Rattus norvegicus Myh3 (Myosin-3)

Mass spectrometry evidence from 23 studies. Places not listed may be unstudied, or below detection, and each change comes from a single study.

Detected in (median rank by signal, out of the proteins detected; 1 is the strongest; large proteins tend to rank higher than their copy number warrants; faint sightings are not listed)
- plantaris muscle | rank 65 of 1100 (1 study)
- skeletal muscle | rank 280 of 2600 (2 studies, 220 to 340)
- heart | rank 320 of 3100 (8 studies, middle half 170 to 1200)
- right ventricle | rank 450 of 5300 (1 study)
- tibialis anterior muscle | rank 160 of 640 (1 study)
- heart ventricle | rank 320 of 2100 (1 study)
- skin | rank 350 of 780 (1 study)
- cardiomyocytes | rank 990 of 3000 (3 studies, 880 to 1300)
- left ventricle | rank 1400 of 5400 (1 study)
- cardiac fibroblasts | rank 1600 of 2800 (1 study)
- primitive heart tube | rank 4600 of 7100 (1 study)

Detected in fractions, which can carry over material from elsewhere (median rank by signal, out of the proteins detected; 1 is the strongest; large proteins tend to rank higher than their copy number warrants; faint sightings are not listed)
- L6 myoblasts, membranes | rank 100 of 6200 (1 study)

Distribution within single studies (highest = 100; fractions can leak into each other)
- right ventricle 100, left ventricle 16
- heart 100, skeletal muscle 8, liver 1, lung 1
- skeletal muscle 100, lung 1

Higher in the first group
- membrane-enriched fraction of rat L6 myoblast cell line differentiated into myotubes | 1 day of differentiation vs undifferentiated myoblasts | 1.6-fold (n=3)
- membrane-enriched fraction of rat L6 myoblast cell line differentiated into myotubes | 3 days of differentiation vs undifferentiated myoblasts | 5.2-fold (n=3)
- membrane-enriched fraction of rat L6 myoblast cell line differentiated into myotubes | 7-day myotubes vs undifferentiated myoblasts | 12-fold (n=3)

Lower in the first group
- heart tissue of rats | myocardial infarction vs sham operation, 15 days after operation | 1.6-fold (n=3)

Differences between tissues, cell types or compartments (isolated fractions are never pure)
- femoral bone tissue of rats | defect callus with scaffold vs contralateral bone, diabetic rats, 21 days | 1.4-fold higher (n=4)
- Rattus norvegicus | skeletal muscle vs heart | 9.6-fold lower (n=8, technical repeats)
- Rattus norvegicus | leg muscle vs kidney | quantified only in leg muscle (n=4)

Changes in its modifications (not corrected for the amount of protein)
- S1401 phosphorylation (P12847): differentiated rat L6 myotubes | thapsigargin vs untreated | 2.8-fold higher (n=4)
- S1401 phosphorylation (P12847): differentiated rat L6 myotubes | hyperosmotic stress vs untreated | 1.9-fold higher (n=3)